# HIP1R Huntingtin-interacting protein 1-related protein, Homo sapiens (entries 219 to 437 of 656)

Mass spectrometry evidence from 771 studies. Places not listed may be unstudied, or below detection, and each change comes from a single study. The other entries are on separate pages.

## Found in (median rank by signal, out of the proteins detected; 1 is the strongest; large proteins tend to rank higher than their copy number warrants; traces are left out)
- JeKo-1 cells	rank 2100 of 5500 (1 study)
- JJN-3 cells	rank 2600 of 8400 (1 study)
- SU.86.86 cells	rank 2500 of 7900 (1 study)
- intestinal organoid monolayers (Homo sapiens with microbial community)	rank 2200 of 6300 (1 study)
- HT-1080 cells	rank 2600 of 8500 (2 studies)
- MKN cells	rank 1300 of 2200 (1 study)
- HK-2 cells (Homo sapiens with Severe acute respiratory syndrome coronavirus 2)	rank 1800 of 4300 (1 study)
- diffuse intrinsic pontine glioma cells	rank 1700 of 3800 (1 study)
- ileum	rank 1700 of 3500 (1 study)
- RPTEC/TERT1 cells	rank 1800 of 4000 (1 study)
- telencephalic organoids	rank 2200 of 5900 (1 study)
- SK-OV-3 cells	rank 1900 of 4400 (4 studies, 1300 to 2100)
- JSQ-3 cells	rank 1600 of 3300 (1 study)
- olfactory bulb	rank 1600 of 3000 (2 studies, 1500 to 1700)
- epidermis of skin equivalent	rank 1700 of 3700 (1 study)
- A2780 cells	rank 2400 of 7300 (3 studies, 1300 to 3400)
- A549 cells (Homo sapiens with Influenza A virus)	rank 2700 of 8800 (2 studies, 1700 to 3700)
- colon organoids	rank 2100 of 5400 (2 studies, 1300 to 3000)
- jejunal mucosa	rank 2300 of 6400 (1 study)
- Caco-2 cells	rank 2000 of 4900 (4 studies, 1700 to 2200)
- temporal cortex	rank 2000 of 4800 (2 studies, 1800 to 2200)
- dermal microvascular endothelial cells	rank 2400 of 6700 (2 studies, 390 to 4300)
- Huh7 cells	rank 2500 of 7500 (8 studies, middle half 2200 to 3200)
- colorectal adenoma	rank 2100 of 5200 (2 studies)
- LGG275 astrocytoma cells	rank 2100 of 5300 (1 study)
- jejunal enteroids	rank 2400 of 6700 (1 study)
- SW480 cells	rank 2500 of 7400 (6 studies, 800 to 4500)
- head and neck squamous cell carcinoma tumor	rank 2800 of 9200 (1 study)
- adrenal gland	rank 2300 of 6300 (3 studies, 1800 to 2600)
- MNT-1 cells	rank 2200 of 5800 (2 studies, 1800 to 2700)
- SW620 cells	rank 2400 of 6800 (3 studies, 1400 to 2500)
- cultured cancer cells	rank 2700 of 8300 (1 study)
- DKFZ-BT66 cells	rank 2300 of 5700 (1 study)
- liver metastasis	rank 2500 of 7000 (1 study)
- BT-549 cells	rank 2500 of 7000 (3 studies, 2100 to 4500)
- glioma stem cells	rank 2800 of 8500 (2 studies, 1500 to 4100)
- colon goblet cells	rank 2500 of 6800 (1 study)
- SK-BR-3 cells	rank 2300 of 5700 (2 studies, 1100 to 3500)
- melanoma	rank 2600 of 7400 (2 studies, 2000 to 3300)
- TEX cells	rank 2500 of 6800 (1 study)
- sensorimotor cortex	rank 1700 of 3200 (1 study)
- Hs 578T cells	rank 2300 of 5500 (1 study)
- iPSC-derived cortical neurons	rank 2300 of 5500 (2 studies, 990 to 3600)
- double-positive cells	rank 2300 of 5800 (1 study)
- naive T cells	rank 2300 of 5400 (1 study)
- DLD-1 cells	rank 2500 of 6600 (5 studies, 1300 to 3400)
- ovarian carcinoma	rank 2100 of 4400 (1 study)
- colorectal cancer organoids	rank 2500 of 6300 (2 studies, 2200 to 2700)
- cerebellum	rank 1900 of 3700 (5 studies, 1300 to 2200)
- pelvis bone marrow	rank 2300 of 5500 (1 study)
- MCF7-TR cells	rank 1700 of 3100 (1 study)
- MFM223 and MDA-MB-231 cells	rank 2600 of 6900 (1 study)
- jejunal enterocytes	rank 2500 of 6200 (1 study)
- articular chondrocytes	rank 2700 of 7200 (1 study)
- metastatic tumor	rank 1400 of 2100 (1 study)
- neurons	rank 2400 of 5800 (1 study)
- pancreatic tumor epithelium	rank 1800 of 3200 (1 study)
- substantia nigra	rank 2300 of 5000 (2 studies, 1300 to 3200)
- CD4+ T cells	rank 2800 of 7700 (3 studies, 120 to 5000)
- SCC13 cells	rank 2100 of 4400 (1 study)
- RD cells	rank 2800 of 7700 (2 studies, 2200 to 3400)
- cultured breast cell line	rank 2700 of 6900 (1 study)
- mesangial cells	rank 2700 of 6800 (1 study)
- Huh7 cells (Homo sapiens with Severe acute respiratory syndrome coronavirus 2)	rank 2500 of 5900 (2 studies, 2400 to 2600)
- iPSC-derived dopaminergic neurons	rank 3100 of 8800 (1 study)
- 293T cells (Homo sapiens with Severe acute respiratory syndrome coronavirus 2)	rank 2900 of 7600 (1 study)
- honeycomb cyst airway	rank 1900 of 3500 (1 study)
- lung	rank 3100 of 8800 (3 studies, 1700 to 3600)
- 293T cells	rank 2900 of 7600 (1 study)
- HPNE cells	rank 2300 of 4900 (1 study)
- HepG2 cells	rank 2900 of 7800 (11 studies, middle half 2000 to 3800)
- differentiated neural progenitor cells	rank 2500 of 5900 (1 study)
- A549 cells (Homo sapiens with Severe acute respiratory syndrome coronavirus 2)	rank 2600 of 6000 (2 studies, 2000 to 3100)
- DKFZ-BT40 cells	rank 2500 of 5600 (1 study)
- HT-29 cells	rank 2900 of 7500 (5 studies, 620 to 3400)
- N/TERT keratinocytes	rank 2300 of 4700 (1 study)
- middle temporal gyrus	rank 1900 of 3200 (1 study)
- NCI-H1975 cells	rank 3000 of 7900 (1 study)
- SH-SY5Y cells	rank 2900 of 7500 (12 studies, middle half 2400 to 3400)
- ALL-SIL cells	rank 1900 of 3300 (1 study)
- cultured adipocytes	rank 2600 of 6000 (1 study)
- MKN45 cells	rank 1700 of 2400 (1 study)
- OCI-AML2 cells	rank 2200 of 4400 (1 study)
- 22Rv1 cells	rank 2400 of 5200 (5 studies, 1400 to 4500)
- transplanted colon organoids	rank 2300 of 4700 (1 study)
- urothelial tumor cells	rank 2100 of 3700 (1 study)
- iPSC-derived endothelial cells	rank 2800 of 6700 (1 study)
- OPM-2 cells	rank 3100 of 8100 (1 study)
- HK-2 cells	rank 2300 of 4600 (2 studies, 2000 to 2700)
- LNCaP cells	rank 2700 of 6300 (5 studies, 1100 to 4000)
- low-grade serous ovarian carcinoma cell lines	rank 2500 of 5500 (1 study)
- KG-1 cells	rank 2700 of 6000 (1 study)
- cortical organoids	rank 2400 of 4900 (3 studies, 1300 to 2500)
- colon mucosa	rank 2300 of 4600 (2 studies, 2300 to 2400)
- OVCAR-3 cells	rank 3200 of 8700 (2 studies, 2800 to 3700)
- prostate tumor orthograft (Homo sapiens with Mus musculus)	rank 1900 of 3000 (1 study)
- neural progenitor cells	rank 3000 of 7300 (3 studies, 2700 to 3100)
- NBL-S cells	rank 2200 of 3900 (1 study)
- colon cancer cells	rank 2700 of 6100 (1 study)
- cancer cell lines	rank 2900 of 6900 (2 studies, 2800 to 3100)
- pluripotent stem cell-derived neurons	rank 2200 of 4100 (1 study)
- frontal cortex	rank 2300 of 4100 (3 studies, 2200 to 2600)
- blood neutrophils	rank 2400 of 4700 (2 studies, 2300 to 2600)
- Ewing sarcoma cells	rank 3000 of 7300 (1 study)
- 92-1 cells	rank 1900 of 2900 (1 study)
- SQ20B cells	rank 2000 of 3200 (1 study)
- Hep3B2.1-7 cells	rank 2900 of 6600 (1 study)
- HCC1937 cells	rank 2300 of 4100 (1 study)
- SK-MEL-147 cells	rank 3200 of 8000 (1 study)
- Capan-2 cells	rank 2500 of 4900 (1 study)
- HEK293 cells	rank 3000 of 7000 (33 studies, middle half 2100 to 4000)
- OKF6/TERT1 cells	rank 2300 of 4100 (1 study)
- OVSAHO cells	rank 2500 of 5000 (1 study)
- SNU-423 cells	rank 2900 of 6600 (1 study)
- HMy2.C1R cells	rank 3200 of 7700 (1 study)
- HCT-15 cells	rank 2800 of 5900 (2 studies, 2000 to 3600)
- medulla oblongata	rank 2000 of 2900 (1 study)
- iPSC-derived retinal pigment epithelium	rank 3200 of 7600 (1 study)
- parietal cortex	rank 2200 of 3700 (1 study)
- cervical squamous cell carcinoma cells	rank 2900 of 6300 (1 study)
- NCI-H660 cells	rank 3600 of 9500 (1 study)
- temporal lobe	rank 2300 of 3800 (1 study)
- PLB-985 cells	rank 2900 of 5900 (1 study)
- dermal fibroblasts	rank 3200 of 7100 (2 studies, 2700 to 3600)
- C3A cells	rank 2200 of 3400 (1 study)
- HAP1 cells	rank 3200 of 7200 (8 studies, middle half 2700 to 3800)
- liver	rank 2600 of 4900 (13 studies, middle half 2400 to 2900)
- vertebra bone marrow	rank 2800 of 5400 (1 study)
- craniopharyngioma	rank 2700 of 5300 (1 study)
- LM3 cells	rank 2800 of 5300 (1 study)
- induced hepatocytes	rank 2900 of 5900 (1 study)
- ES-2 cells	rank 2600 of 4800 (1 study)
- NLF cells	rank 2300 of 3600 (1 study)
- neural stem cells	rank 3500 of 8400 (2 studies)
- blood	rank 2200 of 3400 (1 study)
- high-grade glioma	rank 2300 of 3500 (2 studies, 1600 to 2900)
- kidney organoids	rank 2500 of 4200 (1 study)
- dentate gyrus	rank 2700 of 4900 (1 study)
- pancreatic stellate cells	rank 2500 of 4200 (1 study)
- mesenchymal stem cells	rank 3300 of 7200 (2 studies, 1600 to 4900)
- Jurkat cells	rank 3200 of 6700 (12 studies, middle half 2300 to 3300)
- cholangiocytes	rank 3400 of 7500 (1 study)
- subcutaneous adipose tissue	rank 2400 of 3900 (1 study)
- valve interstitial cells	rank 3400 of 7600 (1 study)
- hESC-derived organoids	rank 3300 of 7200 (1 study)
- lung adenocarcinoma cells	rank 3300 of 7100 (2 studies, 2600 to 4000)
- naive pluripotent stem cells	rank 2600 of 4300 (1 study)
- bone marrow plasma cells	rank 3100 of 5900 (1 study)
- EBC-1 cells	rank 3400 of 7100 (1 study)
- iPSC-derived neurons	rank 3300 of 6900 (3 studies, 2500 to 4100)
- T-REx-293 cells	rank 3400 of 7100 (2 studies, 3200 to 3600)
- CD34+ hematopoietic stem/progenitor cells	rank 3300 of 7000 (1 study)
- breast	rank 3300 of 6600 (2 studies, 2000 to 4500)
- MM.1S cells	rank 3300 of 6800 (3 studies, 1500 to 3600)
- PC-3 cells	rank 3400 of 7200 (6 studies, 1100 to 6200)
- VCaP cells	rank 3200 of 6300 (2 studies, 2700 to 3700)
- PEO1 cells	rank 3200 of 6300 (1 study)
- LOUCY cells	rank 2400 of 3600 (1 study)
- OVCAR-8 cells	rank 3200 of 6300 (2 studies, 2300 to 4200)
- IMR-90 cells	rank 3500 of 7500 (1 study)
- limbal epithelial stem cells	rank 2600 of 4100 (1 study)
- U-937 cells	rank 3200 of 6400 (3 studies, 3200 to 3900)
- skull bone marrow	rank 2700 of 4300 (1 study)
- memory T cells	rank 3000 of 5500 (1 study)
- Flp-In 293 cells	rank 3600 of 7700 (1 study)
- A549-hACE2 cells	rank 3300 of 6700 (1 study)
- embryonic stem cells	rank 3700 of 8100 (4 studies, 3400 to 4400)
- WM239A cells	rank 3500 of 7200 (1 study)
- SW480 and SW620 cells	rank 2500 of 3700 (1 study)
- OV81.2 cells	rank 3500 of 7200 (1 study)
- RS4;11 cells	rank 3100 of 5800 (1 study)
- Flp-In T-REx 293 cells	rank 3800 of 8300 (1 study)
- induced neurons	rank 3600 of 7600 (3 studies, 1800 to 5100)
- A549 cells	rank 3400 of 6900 (17 studies, middle half 2400 to 3800)
- HEK293T cells	rank 3300 of 6200 (29 studies, middle half 2200 to 3700)
- lung tumor	rank 3200 of 5800 (2 studies, 3100 to 3200)
- A549-hACE2 cells (Homo sapiens with Severe acute respiratory syndrome coronavirus 2)	rank 3400 of 6700 (1 study)
- right atrium	rank 3000 of 5200 (2 studies, 2600 to 3400)
- stem cell-derived islets	rank 2800 of 4700 (1 study)
- prostate cancer organoids	rank 3500 of 7100 (1 study)
- cerebral organoids	rank 3500 of 7200 (4 studies, 2200 to 4200)
- neutrophils	rank 2900 of 5000 (1 study)
- hTERT RPE-1 cells	rank 3700 of 7800 (2 studies, 3000 to 4400)
- A1847 cells	rank 2800 of 4400 (1 study)
- K562 cells	rank 3500 of 6900 (17 studies, middle half 2800 to 4000)
- Panc-1 cells	rank 3500 of 6800 (4 studies, 2300 to 4600)
- A549 cells (Homo sapiens with Simian adenovirus Y25 with Severe acute respiratory syndrome coronavirus 2)	rank 3400 of 6400 (1 study)
- A549-ACE2 cells	rank 3000 of 5100 (3 studies, 2000 to 3500)
- MD55A3 cells	rank 3700 of 7700 (1 study)
- HFF-1 cells (Homo sapiens with Human betaherpesvirus 5)	rank 3000 of 5100 (1 study)
- A549-ACE2 cells (Homo sapiens with Severe acute respiratory syndrome coronavirus 2)	rank 3100 of 5200 (3 studies, 1700 to 3400)
- H4 cells	rank 3100 of 5100 (1 study)
- CD4+CCR6- T cells	rank 3000 of 5000 (1 study)
- SW1463 cells	rank 4000 of 8600 (1 study)
- SKM-1 cells	rank 3300 of 6000 (1 study)
- HEL92.1.7 cells	rank 3300 of 5800 (1 study)
- HEK293T cells (Homo sapiens with Severe acute respiratory syndrome coronavirus 2)	rank 3200 of 5200 (1 study)
- Merkel cell carcinoma xenograft tumor (Homo sapiens with Mus musculus)	rank 4500 of 11000 (1 study)
- H1299 cells	rank 3800 of 7500 (2 studies, 3700 to 3900)
- cancer-associated fibroblasts	rank 3500 of 6400 (1 study)
- LP-1 cells	rank 4000 of 8100 (1 study)
- U1 cells (Homo sapiens with Human immunodeficiency virus 1)	rank 3600 of 6400 (1 study)
- EA.hy926 cells	rank 4000 of 7900 (2 studies, 3800 to 4100)
- colon	rank 3000 of 4400 (3 studies, 1800 to 3100)
- left atrium	rank 3200 of 5300 (1 study)
- HEK293A cells	rank 3000 of 4400 (1 study)
- induced pluripotent stem cells	rank 3900 of 7800 (9 studies, middle half 3600 to 4500)
- MOLT-4 cells	rank 3400 of 5600 (2 studies, 2500 to 4200)
- SK-N-BE(2) cells	rank 3600 of 6600 (2 studies, 3400 to 3900)
- ovarian tumor	rank 3900 of 7300 (3 studies, 3000 to 6000)
- colorectal tumor	rank 4100 of 8000 (2 studies, 3600 to 4600)
- DU145 cells	rank 3600 of 6200 (2 studies, 3500 to 3700)
- A375 cells	rank 3700 of 6500 (8 studies, middle half 2400 to 3900)
- skull	rank 3300 of 5100 (1 study)
- iPSC-derived cardioids	rank 3100 of 4600 (1 study)
- HEK293 Flp-In cells	rank 4200 of 8400 (1 study)
- NT2-D1 cells	rank 3300 of 5000 (1 study)
- ME-1 cells	rank 3500 of 5800 (1 study)
- SK-N-BE(2) cells (Homo sapiens with Human alphaherpesvirus 3)	rank 3500 of 5600 (1 study)